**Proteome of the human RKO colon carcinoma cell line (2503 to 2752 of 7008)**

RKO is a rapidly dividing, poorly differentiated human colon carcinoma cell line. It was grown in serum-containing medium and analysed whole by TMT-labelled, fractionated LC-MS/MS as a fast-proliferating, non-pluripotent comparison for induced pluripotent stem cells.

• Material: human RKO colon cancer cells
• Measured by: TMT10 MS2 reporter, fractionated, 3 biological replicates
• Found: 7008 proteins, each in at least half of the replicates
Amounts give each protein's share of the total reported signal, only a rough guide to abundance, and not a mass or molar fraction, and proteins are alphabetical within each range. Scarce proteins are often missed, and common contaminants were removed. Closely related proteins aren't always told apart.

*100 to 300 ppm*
{"Symbol": "AATF", "Name": "Protein AATF"}
{"Symbol": "ABT1", "Name": "Activator of basal transcription 1"}
{"Symbol": "ACY1", "Name": "Aminoacylase-1"}
{"Symbol": "ADAM17", "Name": "Disintegrin and metalloproteinase domain-containing protein 17"}
{"Symbol": "AGFG1", "Name": "Arf-GAP domain and FG repeat-containing protein 1"}
{"Symbol": "AIF1L", "Name": "Allograft inflammatory factor 1-like"}
{"Symbol": "AKAP8L", "Name": "A-kinase anchor protein 8-like"}
{"Symbol": "ALG5", "Name": "Dolichyl-phosphate beta-glucosyltransferase"}
{"Symbol": "ALMS1", "Name": "Centrosome-associated protein ALMS1"}
{"Symbol": "AMFR", "Name": "E3 ubiquitin-protein ligase AMFR"}
{"Symbol": "ANKRD28", "Name": "Serine/threonine-protein phosphatase 6 regulatory ankyrin repeat subunit A"}
{"Symbol": "ANKRD52", "Name": "Serine/threonine-protein phosphatase 6 regulatory ankyrin repeat subunit C"}
{"Symbol": "ARHGAP5", "Name": "Rho GTPase-activating protein 5"}
{"Symbol": "ARMC8", "Name": "Armadillo repeat-containing protein 8"}
{"Symbol": "ASMTL", "Name": "Probable bifunctional dTTP/UTP pyrophosphatase/methyltransferase protein"}
{"Symbol": "ATF2", "Name": "Cyclic AMP-dependent transcription factor ATF-2"}
{"Symbol": "ATG3", "Name": "Ubiquitin-like-conjugating enzyme ATG3"}
{"Symbol": "ATP6V1B2", "Name": "V-type proton ATPase subunit B, brain isoform"}
{"Symbol": "BABAM1", "Name": "BRISC and BRCA1-A complex member 1"}
{"Symbol": "BAG5", "Name": "BAG family molecular chaperone regulator 5"}
{"Symbol": "BAX", "Name": "Apoptosis regulator BAX"}
{"Symbol": "BLM", "Name": "RecQ-like DNA helicase BLM"}
{"Symbol": "BLVRA", "Name": "Biliverdin reductase A"}
{"Symbol": "BPNT1", "Name": "3'(2'),5'-bisphosphate nucleotidase 1"}
{"Symbol": "BRPF1", "Name": "Peregrin"}
{"Symbol": "CA13", "Name": "Carbonic anhydrase 13"}
{"Symbol": "CA2", "Name": "Carbonic anhydrase 2"}
{"Symbol": "CALCOCO2", "Name": "Calcium-binding and coiled-coil domain-containing protein 2"}
{"Symbol": "CALM3/CALM2/CALM1", "Name": "Calmodulin-3"}
{"Symbol": "CAVIN1", "Name": "Caveolae-associated protein 1"}
{"Symbol": "CBX1", "Name": "Chromobox protein homolog 1"}
{"Symbol": "CCDC12", "Name": "Coiled-coil domain-containing protein 12"}
{"Symbol": "CCDC137", "Name": "Coiled-coil domain-containing protein 137"}
{"Symbol": "CCP110", "Name": "Centriolar coiled-coil protein of 110 kDa"}
{"Symbol": "CDC123", "Name": "Translation initiation factor eIF2 assembly protein"}
{"Symbol": "CDCP1", "Name": "CUB domain-containing protein 1"}
{"Symbol": "CDK9", "Name": "Cyclin-dependent kinase 9"}
{"Symbol": "CEP135", "Name": "Centrosomal protein of 135 kDa"}
{"Symbol": "CEP350", "Name": "Centrosome-associated protein 350"}
{"Symbol": "CETN3", "Name": "Centrin-3"}
{"Symbol": "CHMP1A", "Name": "Charged multivesicular body protein 1a"}
{"Symbol": "CHMP4C", "Name": "Charged multivesicular body protein 4c"}
{"Symbol": "CNPY2", "Name": "Canopy FGF signaling regulator 2"}
{"Symbol": "COG6", "Name": "Conserved oligomeric Golgi complex subunit 6"}
{"Symbol": "COMT", "Name": "Catechol O-methyltransferase"}
{"Symbol": "COX16/SYNJ2BP", "Name": "Cytochrome c oxidase assembly protein COX16 homolog, mitochondrial"}
{"Symbol": "CPT1A", "Name": "Carnitine O-palmitoyltransferase 1, liver isoform"}
{"Symbol": "CRLF3", "Name": "Cytokine receptor-like factor 3"}
{"Symbol": "CTPS2", "Name": "CTP synthase 2"}
{"Symbol": "CTSZ", "Name": "Cathepsin Z"}
{"Symbol": "CYB5B", "Name": "Cytochrome b5 type B"}
{"Symbol": "CYC1", "Name": "Cytochrome c1, heme protein, mitochondrial"}
{"Symbol": "CZIB", "Name": "CXXC motif containing zinc binding protein"}
{"Symbol": "DAPK3", "Name": "Death-associated protein kinase 3"}
{"Symbol": "DCPS", "Name": "m7GpppX diphosphatase"}
{"Symbol": "DDX39A", "Name": "ATP-dependent RNA helicase DDX39A"}
{"Symbol": "DDX41", "Name": "Probable ATP-dependent RNA helicase DDX41"}
{"Symbol": "DDX51", "Name": "ATP-dependent RNA helicase DDX51"}
{"Symbol": "DENND4C", "Name": "DENN domain-containing protein 4C"}
{"Symbol": "DERA", "Name": "Deoxyribose-phosphate aldolase"}
{"Symbol": "DNAJC13", "Name": "DnaJ homolog subfamily C member 13"}
{"Symbol": "DNAJC5", "Name": "DnaJ homolog subfamily C member 5"}
{"Symbol": "DNPEP", "Name": "Aspartyl aminopeptidase"}
{"Symbol": "DPCD", "Name": "Protein DPCD"}
{"Symbol": "DPYSL5", "Name": "Dihydropyrimidinase-related protein 5"}
{"Symbol": "DVL2", "Name": "Segment polarity protein dishevelled homolog DVL-2"}
{"Symbol": "DYNC2H1", "Name": "Cytoplasmic dynein 2 heavy chain 1"}
{"Symbol": "EHMT1", "Name": "[histone H3]-lysine(9) N-methyltransferase"}
{"Symbol": "ELMO2", "Name": "Engulfment and cell motility protein 2"}
{"Symbol": "ELP2", "Name": "Elongator complex protein 2"}
{"Symbol": "EMD", "Name": "Emerin"}
{"Symbol": "ESD", "Name": "S-formylglutathione hydrolase"}
{"Symbol": "EVI5", "Name": "Ecotropic viral integration site 5 protein homolog"}
{"Symbol": "EXOC6", "Name": "Exocyst complex component 6"}
{"Symbol": "EXOSC2", "Name": "Exosome complex component RRP4"}
{"Symbol": "EXOSC4", "Name": "Exosome complex component RRP41"}
{"Symbol": "EXOSC5", "Name": "Exosome complex component RRP46"}
{"Symbol": "FAHD1", "Name": "Oxaloacetate tautomerase FAHD1, mitochondrial"}
{"Symbol": "FAM98B", "Name": "Protein FAM98B"}
{"Symbol": "FBXL6", "Name": "F-box/LRR-repeat protein 6"}
{"Symbol": "FECH", "Name": "Ferrochelatase, mitochondrial"}
{"Symbol": "FKBP9", "Name": "Peptidyl-prolyl cis-trans isomerase FKBP9"}
{"Symbol": "FTO", "Name": "Alpha-ketoglutarate-dependent dioxygenase FTO"}
{"Symbol": "GADD45GIP1", "Name": "Large ribosomal subunit protein mL64"}
{"Symbol": "GALNT2", "Name": "Polypeptide N-acetylgalactosaminyltransferase 2"}
{"Symbol": "GALNT7", "Name": "N-acetylgalactosaminyltransferase 7"}
{"Symbol": "GDI1", "Name": "Rab GDP dissociation inhibitor alpha"}
{"Symbol": "GET3", "Name": "ATPase GET3"}
{"Symbol": "GINS4", "Name": "DNA replication complex GINS protein SLD5"}
{"Symbol": "GLTP", "Name": "Glycolipid transfer protein"}
{"Symbol": "GMFB", "Name": "Glia maturation factor beta"}
{"Symbol": "GNG12", "Name": "Guanine nucleotide-binding protein G(I)/G(S)/G(O) subunit gamma-12"}
{"Symbol": "GPC1", "Name": "Glypican-1"}
{"Symbol": "GTF2B", "Name": "Transcription initiation factor IIB"}
{"Symbol": "HDAC2", "Name": "Histone deacetylase 2"}
{"Symbol": "IKBKB", "Name": "Inhibitor of nuclear factor kappa-B kinase subunit beta"}
{"Symbol": "INTS3", "Name": "Integrator complex subunit 3"}
{"Symbol": "IQSEC1", "Name": "IQ motif and SEC7 domain-containing protein 1"}
{"Symbol": "ITCH", "Name": "E3 ubiquitin-protein ligase Itchy homolog"}
{"Symbol": "ITGA3", "Name": "Integrin alpha-3"}
{"Symbol": "KCTD10", "Name": "BTB/POZ domain-containing adapter for CUL3-mediated RhoA degradation protein 3"}
{"Symbol": "KDM3A", "Name": "Lysine-specific demethylase 3A"}
{"Symbol": "KDM5C", "Name": "Lysine-specific demethylase 5C"}
{"Symbol": "LCMT1", "Name": "Leucine carboxyl methyltransferase 1"}
{"Symbol": "LNPEP", "Name": "Leucyl-cystinyl aminopeptidase"}
{"Symbol": "LRP1", "Name": "Prolow-density lipoprotein receptor-related protein 1"}
{"Symbol": "LSM4", "Name": "U6 snRNA-associated Sm-like protein LSm4"}
{"Symbol": "LTV1", "Name": "Protein LTV1 homolog"}
{"Symbol": "MALT1", "Name": "Mucosa-associated lymphoid tissue lymphoma translocation protein 1"}
{"Symbol": "MAPKAPK2", "Name": "MAP kinase-activated protein kinase 2"}
{"Symbol": "MAPRE2", "Name": "Microtubule-associated protein RP/EB family member 2"}
{"Symbol": "MARCKSL1", "Name": "MARCKS-related protein"}
{"Symbol": "MASTL", "Name": "Serine/threonine-protein kinase greatwall"}
{"Symbol": "MBNL1", "Name": "Muscleblind-like protein 1"}
{"Symbol": "MCMBP", "Name": "Mini-chromosome maintenance complex-binding protein"}
{"Symbol": "METTL5", "Name": "rRNA N(6)-adenosine-methyltransferase METTL5"}
{"Symbol": "MICAL1", "Name": "[F-actin]-monooxygenase MICAL1"}
{"Symbol": "MICAL2", "Name": "[F-actin]-monooxygenase MICAL2"}
{"Symbol": "MIEF1", "Name": "Mitochondrial dynamics protein MIEF1"}
{"Symbol": "MIEN1", "Name": "Migration and invasion enhancer 1"}
{"Symbol": "MIOS", "Name": "GATOR2 complex protein MIOS"}
{"Symbol": "MLEC", "Name": "Malectin"}
{"Symbol": "MLF2", "Name": "Myeloid leukemia factor 2"}
{"Symbol": "MMS19", "Name": "MMS19 nucleotide excision repair protein homolog"}
{"Symbol": "MMTAG2", "Name": "Multiple myeloma tumor-associated protein 2"}
{"Symbol": "MMUT", "Name": "Methylmalonyl-CoA mutase, mitochondrial"}
{"Symbol": "MNAT1", "Name": "CDK-activating kinase assembly factor MAT1"}
{"Symbol": "MPHOSPH6", "Name": "M-phase phosphoprotein 6"}
{"Symbol": "MRPS26", "Name": "Small ribosomal subunit protein mS26"}
{"Symbol": "MTA1", "Name": "Metastasis-associated protein MTA1"}
{"Symbol": "MYG1", "Name": "MYG1 exonuclease"}
{"Symbol": "N4BP1", "Name": "NEDD4-binding protein 1"}
{"Symbol": "NAB2", "Name": "NGFI-A-binding protein 2"}
{"Symbol": "NAXE", "Name": "NAD(P)H-hydrate epimerase"}
{"Symbol": "NBAS", "Name": "NBAS subunit of NRZ tethering complex"}
{"Symbol": "NDUFB5", "Name": "NADH dehydrogenase [ubiquinone] 1 beta subcomplex subunit 5, mitochondrial"}
{"Symbol": "NEDD1", "Name": "Protein NEDD1"}
{"Symbol": "NEURL4", "Name": "Neuralized-like protein 4"}
{"Symbol": "NOP53", "Name": "Ribosome biogenesis protein NOP53"}
{"Symbol": "NOSIP", "Name": "Nitric oxide synthase-interacting protein"}
{"Symbol": "NQO1", "Name": "NAD(P)H dehydrogenase [quinone] 1"}
{"Symbol": "NT5DC1", "Name": "5'-nucleotidase domain-containing protein 1"}
{"Symbol": "NUDCD3", "Name": "NudC domain-containing protein 3"}
{"Symbol": "OSBPL3", "Name": "Oxysterol-binding protein-related protein 3"}
{"Symbol": "OSBPL9", "Name": "Oxysterol-binding protein-related protein 9"}
{"Symbol": "P3H1", "Name": "Prolyl 3-hydroxylase 1"}
{"Symbol": "PAK1IP1", "Name": "p21-activated protein kinase-interacting protein 1"}
{"Symbol": "PALD1", "Name": "Paladin"}
{"Symbol": "PALLD", "Name": "Palladin"}
{"Symbol": "PANK2", "Name": "Pantothenate kinase 2, mitochondrial"}
{"Symbol": "PARG", "Name": "Poly(ADP-ribose) glycohydrolase"}
{"Symbol": "PARVA", "Name": "Alpha-parvin"}
{"Symbol": "PDCD5", "Name": "Programmed cell death protein 5"}
{"Symbol": "PDLIM5", "Name": "PDZ and LIM domain protein 5"}
{"Symbol": "PEPD", "Name": "Xaa-Pro dipeptidase"}
{"Symbol": "PFKFB3", "Name": "6-phosphofructo-2-kinase/fructose-2,6-bisphosphatase 3"}
{"Symbol": "PHLDA1", "Name": "Pleckstrin homology-like domain family A member 1"}
{"Symbol": "PI4K2A", "Name": "Phosphatidylinositol 4-kinase type 2-alpha"}
{"Symbol": "PIKFYVE", "Name": "1-phosphatidylinositol 3-phosphate 5-kinase"}
{"Symbol": "PKN3", "Name": "Serine/threonine-protein kinase N3"}
{"Symbol": "PNISR", "Name": "Arginine/serine-rich protein PNISR"}
{"Symbol": "POLR3B", "Name": "DNA-directed RNA polymerase III subunit RPC2"}
{"Symbol": "POLR3F", "Name": "DNA-directed RNA polymerase III subunit RPC6"}
{"Symbol": "PQBP1", "Name": "Polyglutamine-binding protein 1"}
{"Symbol": "PRIM1", "Name": "DNA primase small subunit"}
{"Symbol": "PRKACA", "Name": "cAMP-dependent protein kinase catalytic subunit alpha"}
{"Symbol": "PRPSAP2", "Name": "Phosphoribosyl pyrophosphate synthase-associated protein 2"}
{"Symbol": "QRSL1", "Name": "Glutamyl-tRNA(Gln) amidotransferase subunit A, mitochondrial"}
{"Symbol": "RABL6", "Name": "Rab-like protein 6"}
{"Symbol": "RAD21", "Name": "Double-strand-break repair protein rad21 homolog"}
{"Symbol": "RAD54B", "Name": "DNA repair and recombination protein RAD54B"}
{"Symbol": "RAE1", "Name": "mRNA export factor RAE1"}
{"Symbol": "RAF1", "Name": "RAF proto-oncogene serine/threonine-protein kinase"}
{"Symbol": "RAVER1", "Name": "Ribonucleoprotein PTB-binding 1"}
{"Symbol": "RBBP5", "Name": "Retinoblastoma-binding protein 5"}
{"Symbol": "RCL1", "Name": "RNA 3'-terminal phosphate cyclase-like protein"}
{"Symbol": "REPS1", "Name": "RalBP1-associated Eps domain-containing protein 1"}
{"Symbol": "RFC3", "Name": "Replication factor C subunit 3"}
{"Symbol": "RIPK1", "Name": "Receptor-interacting serine/threonine-protein kinase 1"}
{"Symbol": "RNF214", "Name": "RING finger protein 214"}
{"Symbol": "RNF25", "Name": "E3 ubiquitin-protein ligase RNF25"}
{"Symbol": "RNPEP", "Name": "Aminopeptidase B"}
{"Symbol": "RPL21", "Name": "Large ribosomal subunit protein eL21"}
{"Symbol": "RPL36", "Name": "Large ribosomal subunit protein eL36"}
{"Symbol": "RPL37A", "Name": "Large ribosomal subunit protein eL43"}
{"Symbol": "RPS15", "Name": "Small ribosomal subunit protein uS19"}
{"Symbol": "RPS23", "Name": "Small ribosomal subunit protein uS12"}
{"Symbol": "RRAS2", "Name": "Ras-related protein R-Ras2"}
{"Symbol": "RSU1", "Name": "Ras suppressor protein 1"}
{"Symbol": "SEC23B", "Name": "Protein transport protein Sec23B"}
{"Symbol": "SEPTIN10", "Name": "Septin-10"}
{"Symbol": "SFSWAP", "Name": "Splicing factor, suppressor of white-apricot homolog"}
{"Symbol": "SGPL1", "Name": "Sphingosine-1-phosphate lyase 1"}
{"Symbol": "SH3BP1/BARGIN", "Name": "SH3 domain-binding protein 1"}
{"Symbol": "SHC1", "Name": "SHC-transforming protein 1"}
{"Symbol": "SIN3B", "Name": "Paired amphipathic helix protein Sin3b"}
{"Symbol": "SIPA1L1", "Name": "Signal-induced proliferation-associated 1-like protein 1"}
{"Symbol": "SKIC3", "Name": "Superkiller complex protein 3"}
{"Symbol": "SLC38A10", "Name": "Solute carrier family 38 member 10"}
{"Symbol": "SMARCD2", "Name": "SWI/SNF-related matrix-associated actin-dependent regulator of chromatin subfamily D member 2"}
{"Symbol": "SMG6", "Name": "Telomerase-binding protein EST1A"}
{"Symbol": "SNAP29", "Name": "Synaptosomal-associated protein 29"}
{"Symbol": "SNRPN", "Name": "Small nuclear ribonucleoprotein-associated protein N"}
{"Symbol": "SNX4", "Name": "Sorting nexin-4"}
{"Symbol": "SORT1", "Name": "Sortilin"}
{"Symbol": "SRBD1", "Name": "S1 RNA-binding domain-containing protein 1"}
{"Symbol": "SRCAP", "Name": "Helicase SRCAP"}
{"Symbol": "SRSF5", "Name": "Serine/arginine-rich splicing factor 5"}
{"Symbol": "STAG1", "Name": "Cohesin subunit SA-1"}
{"Symbol": "STAMBP", "Name": "STAM-binding protein"}
{"Symbol": "STAT6", "Name": "Signal transducer and activator of transcription 6"}
{"Symbol": "STK26", "Name": "Serine/threonine-protein kinase 26"}
{"Symbol": "STK38L", "Name": "Serine/threonine-protein kinase 38-like"}
{"Symbol": "STX7", "Name": "Syntaxin-7"}
{"Symbol": "SZRD1", "Name": "SUZ RNA-binding domain-containing"}
{"Symbol": "TAP1", "Name": "Antigen peptide transporter 1"}
{"Symbol": "TBC1D5", "Name": "TBC1 domain family member 5"}
{"Symbol": "TIMMDC1", "Name": "Complex I assembly factor TIMMDC1, mitochondrial"}
{"Symbol": "TIPRL", "Name": "TIP41-like protein"}
{"Symbol": "TJAP1", "Name": "Tight junction-associated protein 1"}
{"Symbol": "TK1", "Name": "Thymidine kinase, cytosolic"}
{"Symbol": "TM9SF1", "Name": "Transmembrane 9 superfamily member 1"}
{"Symbol": "TMEM87A", "Name": "Transmembrane protein 87A"}
{"Symbol": "TMT1B", "Name": "Thiol S-methyltransferase TMT1B"}
{"Symbol": "TMX3", "Name": "Protein disulfide-isomerase TMX3"}
{"Symbol": "TOLLIP", "Name": "Toll-interacting protein"}
{"Symbol": "TRAPPC3", "Name": "Trafficking protein particle complex subunit 3"}
{"Symbol": "TRIM38", "Name": "E3 ubiquitin-protein ligase TRIM38"}
{"Symbol": "TRMU", "Name": "Mitochondrial tRNA-specific 2-thiouridylase 1"}
{"Symbol": "TSC22D1", "Name": "TSC22 domain family protein 1"}
{"Symbol": "TUBB", "Name": "Tubulin beta chain"}
{"Symbol": "TYMS", "Name": "Thymidylate synthase"}
{"Symbol": "UBAC1", "Name": "Ubiquitin-associated domain-containing protein 1"}
{"Symbol": "UBAP1", "Name": "Ubiquitin-associated protein 1"}
{"Symbol": "UBE2I", "Name": "SUMO-conjugating enzyme UBC9"}
{"Symbol": "UBE2S", "Name": "Ubiquitin-conjugating enzyme E2 S"}
{"Symbol": "UBL5", "Name": "Ubiquitin-like protein 5"}
{"Symbol": "UBQLN1", "Name": "Ubiquilin-1"}
{"Symbol": "UROD", "Name": "Uroporphyrinogen decarboxylase"}
{"Symbol": "UTP11", "Name": "Probable U3 small nucleolar RNA-associated protein 11"}
{"Symbol": "VAMP7", "Name": "Vesicle-associated membrane protein 7"}
{"Symbol": "VPS11", "Name": "Vacuolar protein sorting-associated protein 11 homolog"}
{"Symbol": "WIPF2", "Name": "WAS/WASL-interacting protein family member 2"}
{"Symbol": "XPO6", "Name": "Exportin-6"}
{"Symbol": "YES1", "Name": "Tyrosine-protein kinase Yes"}
{"Symbol": "ZGPAT", "Name": "Zinc finger CCCH-type with G patch domain-containing protein"}
{"Symbol": "ZMYM3", "Name": "Zinc finger MYM-type protein 3"}
{"Symbol": "ZNF462", "Name": "Zinc finger protein 462"}
{"Symbol": "ZNFX1", "Name": "NFX1-type zinc finger-containing protein 1"}
{"Symbol": "ZWINT", "Name": "Outer kinetochore KNL1 complex subunit ZWINT"}